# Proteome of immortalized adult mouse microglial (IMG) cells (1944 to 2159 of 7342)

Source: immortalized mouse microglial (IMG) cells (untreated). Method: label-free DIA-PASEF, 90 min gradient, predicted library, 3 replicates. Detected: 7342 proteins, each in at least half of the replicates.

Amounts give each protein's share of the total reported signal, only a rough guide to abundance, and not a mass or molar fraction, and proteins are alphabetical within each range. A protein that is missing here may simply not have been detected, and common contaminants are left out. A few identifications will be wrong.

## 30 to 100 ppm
gene_name,accession,description
2700097O09Rik,Q6PGK3,RIKEN cDNA 2700097O09 gene
Abracl,Q4KML4,Costars family protein ABRACL
Acad9,Q8JZN5,"Complex I assembly factor ACAD9, mitochondrial"
Acadsb,Q9DBL1,"Short/branched chain specific acyl-CoA dehydrogenase, mitochondrial"
Adam10,O35598,Disintegrin and metalloproteinase domain-containing protein 10
Afg3l1,Q920A7,Mitochondrial inner membrane m-AAA protease component AFG3L1
Aga,Q64191,N(4)-(beta-N-acetylglucosaminyl)-L-asparaginase
Akr1b10,G5E895,"Aldo-keto reductase family 1, member B10 (aldose reductase)"
Alg2,Q9DBE8,"Alpha-1,3/1,6-mannosyltransferase ALG2"
Anapc4,Q91W96,Anaphase-promoting complex subunit 4
Apip,Q9WVQ5,Methylthioribulose-1-phosphate dehydratase
Arfip1,G5E8V9,Arfaptin-1
Arhgap17,Q3UIA2,Rho GTPase-activating protein 17
Arhgef6,Q8K4I3,Rho guanine nucleotide exchange factor 6
Ash2l,Q91X20,Set1/Ash2 histone methyltransferase complex subunit ASH2
Atl2,Q6PA06,Atlastin-2
Bpnt2,Q80V26,"Golgi-resident adenosine 3',5'-bisphosphate 3'-phosphatase"
Btk,P35991,Tyrosine-protein kinase BTK
Bysl,O54825,Bystin
Capns1,O88456,Calpain small subunit 1
Carm1,Q9WVG6,Histone-arginine methyltransferase CARM1
Casp6,O08738,Caspase-6
Cast,P51125,Calpastatin
Cbl,P22682,E3 ubiquitin-protein ligase CBL
Cd2ap,Q9JLQ0,CD2-associated protein
Cdk5rap3,Q99LM2,CDK5 regulatory subunit-associated protein 3
Cers5,Q9D6K9,Ceramide synthase 5
Chd7,A2AJK6,Chromodomain-helicase-DNA-binding protein 7
Cisd1,Q91WS0,CDGSH iron-sulfur domain-containing protein 1
Clip1,Q922J3,CAP-Gly domain-containing linker protein 1
Clptm1,Q8VBZ3,Putative lipid scramblase CLPTM1
Clybl,Q8R4N0,"Citramalyl-CoA lyase, mitochondrial"
Cnot1,Q6ZQ08,CCR4-NOT transcription complex subunit 1
Cope,O89079,Coatomer subunit epsilon
Coro2a,Q8C0P5,Coronin-2A
Coro7,Q9D2V7,Coronin-7
Cox15,Q8BJ03,Heme A synthase COX15
Cox7b,P56393,"Cytochrome c oxidase subunit 7B, mitochondrial"
Cpne1,Q8C166,Copine-1
Cpsf1,Q9EPU4,Cleavage and polyadenylation specificity factor subunit 1
Cpsf2,O35218,Cleavage and polyadenylation specificity factor subunit 2
Cpsf7,Q8BTV2,Cleavage and polyadenylation specificity factor subunit 7
Cpt2,P52825,"Carnitine O-palmitoyltransferase 2, mitochondrial"
Ctnnd1,P30999,Catenin delta-1
Dctn5,Q9QZB9,Dynactin subunit 5
Ddrgk1,Q80WW9,DDRGK domain-containing protein 1
Ddx47,Q9CWX9,Probable ATP-dependent RNA helicase DDX47
Ddx54,Q8K4L0,ATP-dependent RNA helicase DDX54
Ddx56,Q9D0R4,Probable ATP-dependent RNA helicase DDX56
Dhx37,Q6NZL1,DEAH (Asp-Glu-Ala-His) box polypeptide 37
Dnajc13,G3X922,DnaJ heat shock protein family (Hsp40) member C13
Dnajc7,Q9QYI3,DnaJ homolog subfamily C member 7
Dnm3,Q8BZ98,Dynamin-3
Dpm1,O70152,Dolichol-phosphate mannosyltransferase subunit 1
Echdc3,Q9D7J9,"Enoyl-CoA hydratase domain-containing protein 3, mitochondrial"
Eea1,Q8BL66,Early endosome antigen 1
Eefsec,Q9JHW4,Selenocysteine-specific elongation factor
Elob,P62869,Elongin-B
Emc7,Q9EP72,Endoplasmic reticulum membrane protein complex subunit 7
Ermp1,Q3UVK0,Endoplasmic reticulum metallopeptidase 1
Etfdh,Q921G7,"Electron transfer flavoprotein-ubiquinone oxidoreductase, mitochondrial"
Exosc1,Q9DAA6,Exosome complex component CSL4
Exosc5,Q9CRA8,Exosome complex component RRP46
Exosc7,Q9D0M0,Exosome complex exonuclease RRP42
Fam177a1,Q8BR63,Protein FAM177A1
Fcf1,Q9CTH6,rRNA-processing protein FCF1 homolog
Fhl3,Q9R059,Four and a half LIM domains protein 3
Flnb,Q80X90,Filamin-B
Fyttd1,Q91Z49,UAP56-interacting factor
Galm,Q8K157,Galactose mutarotase
Gdpd1,Q9CRY7,Lysophospholipase D GDPD1
Gk,Q64516,Glycerol kinase
Gmds,Q8K0C9,"GDP-mannose 4,6 dehydratase"
Gpaa1,Q9WTK3,GPI-anchor transamidase component GPAA1
Gphn,Q8BUV3,Gephyrin
Hells,Q60848,Lymphocyte-specific helicase
Hip1,Q8VD75,Huntingtin-interacting protein 1
Hltf,Q6PCN7,Helicase-like transcription factor
Hpse,Q6YGZ1,Heparanase
Ikzf1,Q03267,DNA-binding protein Ikaros
Itga4,Q00651,Integrin alpha-4
Kcnab2,P62482,Voltage-gated potassium channel subunit beta-2
Kdelr2,Q9CQM2,ER lumen protein-retaining receptor 2
Kdsr,Q6GV12,3-ketodihydrosphingosine reductase
Klc2,O88448,Kinesin light chain 2
Klhdc4,Q921I2,Kelch domain-containing protein 4
Kyat3,Q71RI9,Kynurenine--oxoglutarate transaminase 3
Lamtor1,Q9CQ22,Ragulator complex protein LAMTOR1
Larp4b,Q6A0A2,La-related protein 4B
Lima1,Q9ERG0,LIM domain and actin-binding protein 1
Llph,Q9D945,Protein LLP homolog
Lsm12,Q9D0R8,Protein LSM12
Ltv1,Q6NSQ7,Protein LTV1 homolog
Map2k2,Q63932,Dual specificity mitogen-activated protein kinase kinase 2
Mavs,Q8VCF0,Mitochondrial antiviral-signaling protein
Mccc1,Q99MR8,"Methylcrotonoyl-CoA carboxylase subunit alpha, mitochondrial"
Mical1,Q8VDP3,[F-actin]-monooxygenase MICAL1
Micos13,Q8R404,MICOS complex subunit MIC13
Mob1b/Mob1a,Q8BPB0,MOB kinase activator 1B
Mpc1,P63030,Mitochondrial pyruvate carrier 1
Mrpl2,Q9D773,Large ribosomal subunit protein uL2m
Mrpl22,Q8BU88,Large ribosomal subunit protein uL22m
Mrpl27,Q99N92,Large ribosomal subunit protein bL27m
Mrpl39,Q9JKF7,Large ribosomal subunit protein mL39
Mrpl44,Q9CY73,Large ribosomal subunit protein mL44
Mrps30,Q9D0G0,Large ribosomal subunit protein mL65
Msr1,P30204,Macrophage scavenger receptor types I and II
Mt2,P02798,Metallothionein-2
Mtarc2,Q922Q1,Mitochondrial amidoxime reducing component 2
Mtch1,Q791T5,Mitochondrial carrier homolog 1
Mtx1,P47802,Metaxin-1
Naga,Q9QWR8,Alpha-N-acetylgalactosaminidase
Nars2,Q8BGV0,Asparaginyl-tRNA synthetase
Naxd,Q9CZ42,ATP-dependent (S)-NAD(P)H-hydrate dehydratase
Ncapd2,Q8K2Z4,Condensin complex subunit 1
Ndufa12,Q7TMF3,NADH dehydrogenase [ubiquinone] 1 alpha subcomplex subunit 12
Ndufaf1,Q9CWX2,"Complex I intermediate-associated protein 30, mitochondrial"
Ndufs5,Q99LY9,NADH dehydrogenase [ubiquinone] iron-sulfur protein 5
Ndufs6,P52503,"NADH dehydrogenase [ubiquinone] iron-sulfur protein 6, mitochondrial"
Nek1,P51954,Serine/threonine-protein kinase Nek1
Nek9,Q8K1R7,Serine/threonine-protein kinase Nek9
Nif3l1,Q9EQ80,NIF3-like protein 1
Nob1,Q8BW10,RNA-binding protein NOB1
Nol7,Q9D7Z3,U3 small nucleolar RNA-associated protein NOL7
Npepl1,Q6NSR8,Probable aminopeptidase NPEPL1
Nqo2,Q9JI75,Ribosyldihydronicotinamide dehydrogenase [quinone]
Nup210,Q9QY81,Nuclear pore membrane glycoprotein 210
Nup37,Q9CWU9,Nucleoporin Nup37
Nup54,Q8BTS4,Nuclear pore complex protein Nup54
Opa1,P58281,"Dynamin-like GTPase OPA1, mitochondrial"
Otub1,Q7TQI3,Ubiquitin thioesterase OTUB1
P10404,P10404,MLV-related proviral Env polyprotein
P2rx7,Q9Z1M0,P2X purinoceptor 7
P4ha1,Q60715,Prolyl 4-hydroxylase subunit alpha-1
Papss1,Q60967,Bifunctional 3'-phosphoadenosine 5'-phosphosulfate synthase 1
Pc,Q05920,"Pyruvate carboxylase, mitochondrial"
Pcyt2,Q922E4,Ethanolamine-phosphate cytidylyltransferase
Pdcd10,Q8VE70,Programmed cell death protein 10
Pex14,Q9R0A0,Peroxisomal membrane protein PEX14
Pgs1,Q8BHF7,"CDP-diacylglycerol--glycerol-3-phosphate 3-phosphatidyltransferase, mitochondrial"
Plrg1,Q922V4,Pleiotropic regulator 1
Pnpla7,A2AJ88,Patatin-like phospholipase domain-containing protein 7
Polr1c,P52432,DNA-directed RNA polymerases I and III subunit RPAC1
Ppm1b,P36993,Protein phosphatase 1B
Ppp3ca,P63328,Protein phosphatase 3 catalytic subunit alpha
Ppp4r3a,Q6P2K6,Serine/threonine-protein phosphatase 4 regulatory subunit 3A
Ppp6r3,Q922D4,Serine/threonine-protein phosphatase 6 regulatory subunit 3
Ppwd1,Q8CEC6,Peptidylprolyl isomerase domain and WD repeat-containing protein 1
Ptpn12,P35831,Tyrosine-protein phosphatase non-receptor type 12
Pum1,Q80U78,Pumilio homolog 1
Qtrt1,Q9JMA2,Queuine tRNA-ribosyltransferase catalytic subunit 1
Rab7b,Q8VEA8,Ras-related protein Rab-7b
Ranbp3,Q9CT10,Ran-binding protein 3
Rbm42,Q91V81,RNA-binding protein 42
Rela,Q04207,Transcription factor p65
Rhot1,Q8BG51,Mitochondrial Rho GTPase 1
Rif1,Q6PR54,Telomere-associated protein RIF1
Rpp30,O88796,Ribonuclease P protein subunit p30
Rps6ka3,P18654,Ribosomal protein S6 kinase alpha-3
Rrp1,P56183,Ribosomal RNA processing protein 1 homolog A
RtcA,Q9D7H3,RNA 3'-terminal phosphate cyclase
Rtn4ip1,Q924D0,"NAD(P)H oxidoreductase RTN4IP1, mitochondrial"
Rwdd1,Q9CQK7,RWD domain-containing protein 1
Sars2,Q9JJL8,"Serine--tRNA ligase, mitochondrial"
Sdhd,Q9CXV1,"Succinate dehydrogenase [ubiquinone] cytochrome b small subunit, mitochondrial"
Sfxn3,Q91V61,Sideroflexin-3
Sh3glb1,Q9JK48,Endophilin-B1
Sh3pxd2b,A2AAY5,SH3 and PX domain-containing protein 2B
Shtn1,Q8K2Q9,Shootin-1
Slc23a2,Q9EPR4,Solute carrier family 23 member 2
Slirp,Q9D8T7,"SRA stem-loop-interacting RNA-binding protein, mitochondrial"
Spag9,Q58A65,C-Jun-amino-terminal kinase-interacting protein 4
Specc1l,Q2KN98,Cytospin-A
Stat3,P42227,Signal transducer and activator of transcription 3
Supv3l1,Q80YD1,"ATP-dependent RNA helicase SUPV3L1, mitochondrial"
Swap70,Q6A028,Switch-associated protein 70
Syne1,Q6ZWR6,Nesprin-1
Synrg,Q5SV85,Synergin gamma
Tars2,Q3UQ84,"Threonine--tRNA ligase, mitochondrial"
Tbc1d8b,A3KGB4,TBC1 domain family member 8B
Tbl1xr1,Q8BHJ5,F-box-like/WD repeat-containing protein TBL1XR1
Tdrd3,Q91W18,Tudor domain-containing protein 3
Tecpr1,Q80VP0,Tectonin beta-propeller repeat-containing protein 1
Tes,P47226,Testin
Tfip11,Q9ERA6,Tuftelin-interacting protein 11
Thoc1,Q8R3N6,THO complex subunit 1
Thoc6,Q5U4D9,THO complex subunit 6 homolog
Tigar,Q8BZA9,"Fructose-2,6-bisphosphatase TIGAR"
Timm23,Q9WTQ8,Mitochondrial import inner membrane translocase subunit Tim23
Tm9sf4,Q8BH24,Transmembrane 9 superfamily member 4
Tmem19,Q91W52,Transmembrane protein 19
Tmlhe,Q91ZE0,"Trimethyllysine dioxygenase, mitochondrial"
Tmod3,Q9JHJ0,Tropomodulin-3
Tmx2,Q9D710,Thioredoxin-related transmembrane protein 2
Tpr,F6ZDS4,Nucleoprotein TPR
Tram1,Q91V04,Translocating chain-associated membrane protein 1
Tspo,P50637,Translocator protein
Ttll12,Q3UDE2,Tubulin--tyrosine ligase-like protein 12
Ube2e1,P52482,Ubiquitin-conjugating enzyme E2 E1
Ube2g2,P60605,Ubiquitin-conjugating enzyme E2 G2
Ube2q1,Q7TSS2,Ubiquitin-conjugating enzyme E2 Q1
Ube4b,Q9ES00,Ubiquitin conjugation factor E4 B
Ubr4,A2AN08,E3 ubiquitin-protein ligase UBR4
Uhrf1,Q8VDF2,E3 ubiquitin-protein ligase UHRF1
Uqcrb,Q9D855,Cytochrome b-c1 complex subunit 7
Usp4,P35123,Ubiquitin carboxyl-terminal hydrolase 4
Vmp1,Q99KU0,Vacuole membrane protein 1
Vps13c,Q8BX70,Intermembrane lipid transfer protein VPS13C
Wbp2,P97765,WW domain-binding protein 2
Xdh,Q00519,Xanthine dehydrogenase/oxidase
Yy1,Q00899,Transcriptional repressor protein YY1
Zfp384,E9Q1A5,Zinc finger protein 384
Zfp62,Q8C827,Zinc finger protein 62
Zfp971,A2BFG8,Zinc finger protein 971
Znf22,Q9ERU3,Zinc finger protein 22
Znf583,Q3V080,Zinc finger protein 583